Pseudomonas aeruginosa nuoM – NADH-quinone oxidoreductase subunit M

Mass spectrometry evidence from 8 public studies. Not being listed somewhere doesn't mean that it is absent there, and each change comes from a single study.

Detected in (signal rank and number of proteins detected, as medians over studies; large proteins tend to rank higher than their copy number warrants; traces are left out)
- cultured cells (Pseudomonas aeruginosa with Pseudomonas phage phiKZ): #1300 of 3000 (2 studies, 830 to 1900)
- cultured cells: #1500 of 3500 (6 studies, 780 to 1800)
- intracellular in epithelial cells (Pseudomonas aeruginosa with Homo sapiens): #2500 of 4200 (1 study)